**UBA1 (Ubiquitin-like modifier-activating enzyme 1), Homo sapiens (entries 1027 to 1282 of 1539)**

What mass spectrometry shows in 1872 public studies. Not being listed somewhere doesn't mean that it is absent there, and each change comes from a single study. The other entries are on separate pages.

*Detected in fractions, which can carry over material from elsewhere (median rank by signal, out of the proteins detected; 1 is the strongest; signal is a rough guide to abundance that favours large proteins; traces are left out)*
LS1034 cells, culture medium [#160 of 5700 (1 study)]
cancer-associated fibroblasts, culture medium [#140 of 4100 (1 study)]
HCT116 cells, culture medium [#110 of 2400 (2 studies, 97 to 120)]
iPSC-derived astrocytes, extracellular vesicles (Homo sapiens with JC polyomavirus) [#130 of 3600 (1 study)]
MOLM-14 cells, extracellular vesicles [#120 of 2800 (1 study)]
Ewing sarcoma xenograft tumors, plasma membrane (Homo sapiens with Mus musculus) [#98 of 1800 (1 study)]
MDA-MB-231 cells, cytosol [#150 of 4200 (1 study)]
nasal epithelial cells, mucus [#150 of 4000 (1 study)]
HCT116 cells, membranes [#130 of 3100 (2 studies, 65 to 200)]
engineered vascular tissue, soluble extract [#210 of 8100 (1 study)]
MDA-MB-231 cells, exosomes [#55 of 530 (1 study)]
LoVo cells, extracellular vesicles [#110 of 2000 (1 study)]
HCC4006 cells, culture medium [#71 of 850 (1 study)]
Huh7 cells, cytoplasm [#190 of 5700 (1 study)]
neutrophils, cytosol [#80 of 980 (2 studies, 75 to 84)]
Jurkat cells, SMA-resistant membranes [#100 of 1500 (1 study)]
JEG-3 cells, extracellular vesicles (Homo sapiens with Zika virus) [#110 of 1600 (1 study)]
UM-UC-3 cells, extracellular matrix [#69 of 650 (1 study)]
SW480 cells, extracellular vesicles [#110 of 1600 (2 studies, 88 to 130)]
HEK293T cells, microsomes [#220 of 6400 (1 study)]
KE-37 cells, centrosomes [#160 of 3000 (1 study)]
skin, cellular extract [#110 of 1500 (1 study)]
gastric mucus, mucus [#89 of 970 (1 study)]
prefrontal cortex, large extracellular vesicles [#94 of 1100 (1 study)]
HEK293T cells, extracellular vesicles [#140 of 2300 (4 studies, 100 to 320)]
cerebral cortex, insoluble fraction [#100 of 1200 (1 study)]
virions (Human betaherpesvirus 5 with Homo sapiens) [#140 of 2300 (2 studies, 130 to 150)]
Huh7 cells, culture medium [#110 of 1400 (1 study)]
HT-29 cells, culture medium [#140 of 2200 (1 study)]
bronchoalveolar lavage fluid, depleted of abundant proteins [#100 of 1200 (2 studies, 98 to 110)]
bronchial epithelial cells, mucus [#190 of 4000 (1 study)]
K562 cells, lysosomal insoluble fraction [#180 of 3600 (1 study)]
A431 cells, culture medium [#100 of 1100 (1 study)]
COLO 205 cells, culture medium [#140 of 2200 (1 study)]
LoVo cells, culture medium [#140 of 2100 (1 study)]
trophectoderm stem cells, extracellular vesicles [#150 of 2300 (1 study)]
SUIT-2 cells, culture medium [#140 of 1900 (1 study)]
KG-1a cells, SMA-resistant membranes [#160 of 2700 (1 study)]
HS-5 cells, culture medium [#140 of 1900 (1 study)]
HCC4018 cells, culture medium [#120 of 1500 (1 study)]
HT-29 cells, extracellular vesicles [#160 of 2300 (1 study)]
MCF7 cells, cytosol [#93 of 810 (1 study)]
COLO 205 cells, extracellular vesicles [#150 of 2100 (1 study)]
retina, RIPA buffer extract [#220 of 4600 (1 study)]
pancreatic stellate cells, culture medium [#150 of 2100 (1 study)]
H2228 cells, culture medium [#120 of 1300 (1 study)]
HPDE H6c7 cells, culture medium [#76 of 510 (1 study)]
CD4+ T cells, extracellular vesicles [#110 of 1000 (1 study)]
HaCaT cells, culture medium [#120 of 1100 (1 study)]
HCA2 fibroblasts, cytosol [#60 of 300 (1 study)]
H3255 cells, culture medium [#100 of 840 (1 study)]
apoptotic bodies, extracellular vesicles [#170 of 2200 (1 study)]
BEAS-2B cells, cytoplasm [#220 of 3800 (1 study)]
PANC-1 cells, extracellular vesicles [#190 of 2500 (1 study)]
cerebral cortex, synaptoneurosomes [#270 of 5400 (1 study)]
vascular smooth muscle cells, extracellular vesicles [#180 of 2300 (2 studies, 160 to 200)]
SW1573 cells, culture medium [#120 of 970 (1 study)]
keratinocytes, integrin adhesion complexes [#150 of 1500 (1 study)]
myotubes, culture medium [#190 of 2500 (1 study)]
frontal cortex, aggregate-depleted supernatant [#150 of 1500 (1 study)]
bronchial epithelial cells, apical secretome [#88 of 500 (1 study)]
appendix, lysosome-enriched fraction [#180 of 2100 (1 study)]
frontal cortex, sarkosyl-insoluble fraction [#150 of 1400 (2 studies, 88 to 210)]
MT-2 cells, culture medium (Homo sapiens with human T-lymphotropic virus 1) [#110 of 830 (1 study)]
MDA-MB-231 cells, cell surface [#84 of 450 (1 study)]
HUVEC, extracellular matrix deposit [#170 of 1700 (1 study)]
brain, sarkosyl-insoluble fraction [#200 of 2500 (1 study)]
BJ fibroblasts, protein aggregates [#160 of 1500 (1 study)]
cerebrospinal fluid, extracellular vesicles [#89 of 470 (1 study)]
BJAB cells, cell surface [#130 of 940 (1 study)]
HCT116 cells, extracellular vesicles [#150 of 1200 (2 studies, 110 to 190)]
activated naive B cells, cytoplasm [#100 of 560 (1 study)]
JEG-3 cells, extracellular vesicles [#170 of 1600 (1 study)]
HBEC34-KT cells, culture medium [#160 of 1400 (1 study)]
circulating angiogenic cells, culture medium [#140 of 1100 (1 study)]
stomach, ultrafiltrate below 10 kDa [#180 of 1700 (1 study)]
16HBE14o- cells, microvesicles [#270 of 3800 (1 study)]
endothelial cells, soluble fraction [#100 of 530 (1 study)]
HIPEC cells, extracellular vesicles (Homo sapiens with Human betaherpesvirus 5) [#210 of 2300 (1 study)]
engineered vascular tissue, ECM-enriched extract (guanidine) [#390 of 7800 (1 study)]
prefrontal cortex, extracellular vesicles [#130 of 820 (1 study)]
amniotic epithelial cells, culture medium [#140 of 890 (1 study)]
MRC-5 cells, membranes [#130 of 870 (1 study)]
induced pluripotent stem cells, culture medium [#180 of 1600 (1 study)]
PLB-985 cells, extracellular vesicles [#180 of 1500 (1 study)]
NCI-H358 tumoroids, extracellular matrix extract [#230 of 2500 (1 study)]
MDS-L cells, nucleus [#230 of 2400 (1 study)]
cancer-associated myofibroblasts, culture medium [#150 of 1000 (1 study)]
red blood cells, membranes [#130 of 770 (2 studies, 100 to 160)]
HepG2 cells, culture medium [#160 of 1100 (1 study)]
AGS cells, extracellular vesicles (Homo sapiens with Helicobacter pylori) [#190 of 1600 (1 study)]
AC16 cells, extracellular vesicles [#220 of 2000 (1 study)]
MT-2 cells, extracellular vesicles (Homo sapiens with human T-lymphotropic virus 1) [#120 of 570 (1 study)]
MM.1S cells, cell surface [#260 of 2900 (1 study)]
plasma cells, cell surface [#290 of 3500 (1 study)]
IGR37 cells, insoluble secretome fraction [#99 of 420 (1 study)]
L363 cells, cell surface [#260 of 3000 (1 study)]
retina, lysis buffer extract [#320 of 4400 (1 study)]
dermis, salt-extractable matrix [#120 of 640 (1 study)]
aorta, anion exchange late peak [#170 of 1200 (1 study)]
A549 cells, culture medium [#270 of 2900 (2 studies, 210 to 320)]
PLB-985 cells, extracellular vesicles (Homo sapiens with Aspergillus fumigatus) [#200 of 1500 (1 study)]
breast cancer cell lines, culture medium [#190 of 1500 (1 study)]
HEK293 cells, nucleoplasm [#300 of 3700 (2 studies, 130 to 480)]
16HBE14o- cells, extracellular vesicles [#150 of 830 (1 study)]
N/TERT keratinocytes, culture medium [#140 of 740 (1 study)]
THP-1 cells, culture medium [#230 of 2000 (1 study)]
PANC-1 cells, culture medium [#210 of 1600 (3 studies, 91 to 290)]
SK-MEL-147 cells, extracellular vesicles [#120 of 500 (1 study)]
H1299 cells, nuclear inclusions [#310 of 3300 (1 study)]
H1703 cells, culture medium [#180 of 1100 (1 study)]
iPSC-derived motor neurons, synaptosomes [#310 of 3300 (1 study)]
lung, soluble fraction [#260 of 2300 (1 study)]
Caco-2 cells, extracellular vesicles [#220 of 1700 (1 study)]
MIA PaCa-2 cells, membranes [#260 of 2300 (1 study)]
HEK293 cells, exported nanoparticle-condensate complexes [#280 of 2500 (1 study)]
TOM-1 cells, cell surface [#260 of 2300 (1 study)]
cardiac progenitor cells, extracellular vesicles [#180 of 1100 (1 study)]
caudate nucleus, extracellular vesicles [#160 of 840 (1 study)]
MCF10A cells, extracellular vesicles [#220 of 1500 (2 studies, 180 to 260)]
pancreatic cells, culture medium [#110 of 370 (1 study)]
MHCC97L cells, culture medium [#180 of 1100 (1 study)]
platelets, secretome [#240 of 1900 (1 study)]
salivary pellicle, pellicle [#120 of 450 (1 study)]
frontal cortex, high-speed pellet [#180 of 1100 (1 study)]
parietal cortex, extracellular matrix [#140 of 590 (1 study)]
pancreatic cancer cells, culture medium [#200 of 1300 (1 study)]
CD8+ T cells, extracellular vesicles [#140 of 580 (1 study)]
T98G cells, culture medium [#120 of 450 (1 study)]
16HBE14o- cells, microvesicles (Homo sapiens with Mycobacteroides abscessus) [#380 of 4500 (1 study)]
brain white matter, myelin [#380 of 4600 (1 study)]
SW480 cells, culture medium [#340 of 3700 (2 studies, 120 to 570)]
HIPEC cells, extracellular vesicles [#270 of 2200 (1 study)]
HCC4011 cells, culture medium [#170 of 850 (1 study)]
brain, total lysate [#190 of 1100 (1 study)]
MDA-MB-231 cells, extracellular vesicles [#200 of 1200 (5 studies, 180 to 350)]
cerebral cortex, sarkosyl-insoluble fraction [#250 of 1800 (1 study)]
C91/PL cells, virions (Homo sapiens with Human T-lymphotropic virus 1) [#260 of 2100 (1 study)]
keratinocytes, culture medium [#240 of 1600 (1 study)]
carotid atherosclerotic plaque, extracellular vesicles [#180 of 900 (1 study)]
spinal cord, insoluble fraction [#160 of 690 (1 study)]
placental mesenchymal stromal cells, extracellular vesicles [#180 of 880 (1 study)]
Caco-2 cells, culture medium [#270 of 2100 (2 studies, 260 to 280)]
amniotic mesenchymal stem cells, culture medium [#180 of 970 (1 study)]
786-O cells, extracellular vesicles [#160 of 690 (1 study)]
salivary pellicle, 3-min pellicle [#120 of 440 (1 study)]
K562 cells, extracellular vesicles [#250 of 1700 (2 studies, 150 to 350)]
regulatory T cells, extracellular vesicles [#170 of 840 (1 study)]
HEK293T cells, lysosomes [#320 of 2700 (1 study)]
kidney machine perfusate, depleted of abundant proteins [#150 of 600 (1 study)]
3D bone model, culture medium [#290 of 2300 (1 study)]
KBM-7 cells, chromatin [#350 of 3200 (1 study)]
MDA-MB-231 cells, membranes [#400 of 4300 (1 study)]
colorectal cancer organoids, culture medium [#370 of 3700 (1 study)]
RPE1 cells, DNA-protein cross-links [#290 of 2200 (1 study)]
HEK293F cells, nucleus [#450 of 5100 (1 study)]
natural killer cells, extracellular vesicles [#170 of 700 (1 study)]
retinal pigment epithelium, mitochondria-enriched fraction [#400 of 4100 (1 study)]
OE21 cells, culture medium [#220 of 1200 (1 study)]
fibroblasts, nucleus [#510 of 6600 (1 study)]
HepaRG cells, culture medium [#160 of 640 (1 study)]
monocyte-derived macrophages, culture medium [#200 of 930 (1 study)]
T cells, extracellular vesicles [#150 of 560 (1 study)]
AGS cells, extracellular vesicles [#240 of 1400 (1 study)]
SUP-B15 cells, cell surface [#320 of 2300 (1 study)]
aortic valve, extracellular vesicles [#200 of 900 (1 study)]
fibroblasts, culture medium [#210 of 970 (2 studies, 170 to 240)]
breast fibroblasts, extracellular vesicles [#220 of 1100 (1 study)]
blood vessel organoids, secretome [#150 of 510 (1 study)]
AsPC-1 cells, culture medium [#250 of 1300 (1 study)]
MCF7 cells, nucleus [#210 of 980 (1 study)]
pancreatic cancer stem cells, culture medium [#260 of 1400 (1 study)]
MDA-MB-231 cells, nucleus [#470 of 4600 (1 study)]
U2OS cells, SDS-insoluble fraction [#220 of 1000 (1 study)]
dental pulp stem cells, culture medium [#330 of 2300 (1 study)]
H1650 cells, culture medium [#190 of 730 (1 study)]
fibroblasts, nucleus (Homo sapiens with Murine respirovirus) [#570 of 6600 (1 study)]
aorta, anion exchange early peak [#240 of 1200 (1 study)]
KU812 cells, RNA-binding proteome [#260 of 1400 (1 study)]
HD-MB03 cells, nucleus [#330 of 2200 (1 study)]
aorta, whole extract [#250 of 1200 (1 study)]
virions (Zaire ebolavirus with Homo sapiens) [#420 of 3300 (1 study)]
trophectoderm stem cells, cell surface [#230 of 1000 (1 study)]
urine, extracellular vesicles [#300 of 1700 (5 studies, 95 to 780)]
umbilical vein endothelial cells, mitochondria (Homo sapiens with Acinetobacter baumannii) [#370 of 2600 (1 study)]
RPMI 8226 cells, cell surface [#400 of 2900 (2 studies, 280 to 520)]
BxPC-3 cells, extracellular vesicles (Homo sapiens with Rattus norvegicus) [#230 of 960 (1 study)]
metastatic melanoma tissue, extracellular vesicles [#580 of 6000 (1 study)]
Brodmann area 39 cortex, sarkosyl-insoluble fraction [#260 of 1200 (1 study)]
umbilical vein endothelial cells, mitochondria [#400 of 2900 (1 study)]
NGP cells, plasma membrane [#550 of 5500 (1 study)]
kidney tubulointerstitium, extracellular matrix-enriched fraction [#300 of 1500 (1 study)]
BV-173 cells, cell surface [#380 of 2500 (1 study)]
glioma cells, extracellular vesicles [#240 of 980 (1 study)]
A3.01 cells, extracellular vesicles [#220 of 770 (1 study)]
hemodialysis filter membrane eluate, eluate [#250 of 1000 (1 study)]
middle frontal gyrus, membranes [#320 of 1700 (1 study)]
hippocampus, extracellular vesicles [#230 of 870 (1 study)]
PC-3 cells, membranes [#540 of 4600 (1 study)]
glomerulus, cellular fraction [#380 of 2300 (1 study)]
glomerulus, extracellular matrix-enriched fraction [#260 of 1100 (1 study)]
saliva, extracellular vesicles [#270 of 1100 (1 study)]
U2OS cells, mitochondria-enriched membranes [#500 of 3900 (1 study)]
brain, extracellular vesicles [#400 of 2400 (2 studies, 190 to 600)]
1411H cells, culture medium [#260 of 990 (1 study)]
HaCaT cells, cell surface [#280 of 1100 (1 study)]
RL95-2 cells, extracellular vesicles [#320 of 1400 (1 study)]
cerebral cortex, microvessels [#670 of 6100 (1 study)]
HepG2 cells, mitochondria [#350 of 1700 (1 study)]
amniotic fluid, extracellular vesicles [#560 of 4100 (2 studies, 500 to 610)]
substantia nigra, neuromelanin granules [#370 of 1800 (1 study)]
fibroblasts, organelles (Homo sapiens with Murine respirovirus) [#720 of 6700 (1 study)]
SK-OV-3 cells, extracellular vesicles [#310 of 1200 (1 study)]
BLaER1 cells, chromatin [#630 of 4800 (1 study)]
HCT116 cells, mitochondria [#480 of 2700 (1 study)]
breast cancer bone metastatic cells, Dact1 condensates [#300 of 1100 (1 study)]
cingulate gyrus, sarkosyl-insoluble fraction [#300 of 1100 (1 study)]
hippocampus, RIPA buffer extract [#600 of 4200 (1 study)]
Jurkat cells, nucleus [#400 of 1900 (1 study)]
HFFF-TERT fibroblasts, cell surface [#400 of 1900 (2 studies, 310 to 500)]
ascites, extracellular vesicles [#360 of 1500 (1 study)]
adipocytes, culture medium [#370 of 1600 (1 study)]
fibroblasts, mitochondria-enriched membranes [#520 of 3100 (1 study)]
U2OS cells, mitochondrial membranes [#560 of 3600 (1 study)]
EBV B lymphoblastoid cells, cell surface [#490 of 2700 (1 study)]
hippocampus, lysis buffer extract [#620 of 4300 (1 study)]
brain microvessels, microvessels [#380 of 1600 (1 study)]
DOK cells, migrasomes [#460 of 2300 (1 study)]
WI-26 fibroblasts, culture medium [#430 of 2000 (1 study)]
T128 cells, cell surface [#520 of 2800 (1 study)]
endothelial cells, extracellular vesicles [#330 of 1100 (1 study)]
NB-EBC1 cells, plasma membrane [#710 of 5000 (1 study)]
HCT116 cells, nucleus [#600 of 3500 (3 studies, 190 to 900)]
HF-TERT fibroblasts, cell surface (Homo sapiens with human cytomegalovirus) [#420 of 1700 (1 study)]
neuroblastoma tumoroids, culture medium [#360 of 1200 (1 study)]
BEL-1 cells, cell surface [#500 of 2300 (1 study)]
RS4;11 cells, cell surface [#530 of 2600 (1 study)]
SH-SY5Y cells, cell surface [#500 of 2300 (1 study)]
skin, amyloid fibril extract [#450 of 1900 (1 study)]
NBL-S cells, plasma membrane [#730 of 4800 (1 study)]
BxPC-3 cells, culture medium [#550 of 2600 (1 study)]
NCCIT cells, membranes [#630 of 3400 (1 study)]
AMO-1 cells, cell surface [#560 of 2600 (3 studies, 67 to 760)]
lung adenocarcinoma cell lines, membranes [#520 of 2200 (1 study)]
REH cells, cell surface [#520 of 2300 (1 study)]
T47D cells, mitochondria [#500 of 2100 (1 study)]
neuroblastoma xenograft, plasma membrane [#730 of 4300 (1 study)]
liver, RIPA-soluble fraction [#530 of 2200 (1 study)]
MOLM-13 cells, mitochondria [#520 of 2100 (1 study)]
HEK293 cells, mitochondria [#640 of 3100 (6 studies, 390 to 1600)]
ASC52telo cells, extracellular vesicles [#690 of 3700 (1 study)]
N/TERT keratinocytes, cell surface [#650 of 2800 (1 study)]
HEK293 cells, polysome fractions 9-10 [#660 of 2900 (1 study)]
RPE1 cells, chromatin [#840 of 4600 (1 study)]
induced pluripotent stem cells, mitochondria-enriched membranes [#710 of 3300 (1 study)]
SEM cells, cell surface [#600 of 2400 (1 study)]